## SAOUHSC_00344, Mechanosensitive ion channel family protein in Staphylococcus aureus

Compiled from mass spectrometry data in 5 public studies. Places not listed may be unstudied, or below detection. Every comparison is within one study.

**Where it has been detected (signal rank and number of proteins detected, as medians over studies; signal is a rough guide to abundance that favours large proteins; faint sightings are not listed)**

• cultured cells  no. 780 of 1600 (4 studies, 480 to 830)

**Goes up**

• Staphylococcus aureus USA300 JE2 strains grown in Mueller-Hinton broth | monensin-resistant mutant 1 vs susceptible parent strain | 1.5× (n=2)
• Staphylococcus aureus USA300 JE2 strains grown in Mueller-Hinton broth | monensin-resistant mutant 3 vs susceptible parent strain | 1.5× (n=2)
• Staphylococcus aureus NCTC 8325 cultures in stationary growth phase | 3.13 µM I16 vs DMSO, stationary phase | 1.7× (n=3)